VWCE – von Willebrand factor C and EGF domain-containing protein in Homo sapiens [Q96DN2]

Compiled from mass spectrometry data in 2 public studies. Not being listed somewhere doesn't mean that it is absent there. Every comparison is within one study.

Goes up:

- iPSC 201B7 vs parental dermal fibroblasts, in human induced pluripotent stem cells 201B7 vs human dermal fibroblasts HDF1388 in culture: 5.6x (n=3)
- day 7 of differentiation vs day 0 iPSCs, in human Ff-I01 iPSCs differentiated into hepatocyte-like cells in 2D culture: 2.8x (n=3)
- day 9 of differentiation vs day 0 iPSCs, in human Ff-I01 iPSCs differentiated into hepatocyte-like cells in 2D culture: 5x (n=3)
- day 11 of differentiation vs day 0 iPSCs, in human Ff-I01 iPSCs differentiated into hepatocyte-like cells in 2D culture: 19x (n=3)
- day 13 of differentiation vs day 0 iPSCs, in human Ff-I01 iPSCs differentiated into hepatocyte-like cells in 2D culture: 33x (n=3)
- day 21 of differentiation vs day 0 iPSCs, in human Ff-I01 iPSCs differentiated into hepatocyte-like cells in 2D culture: 4.7x (n=3)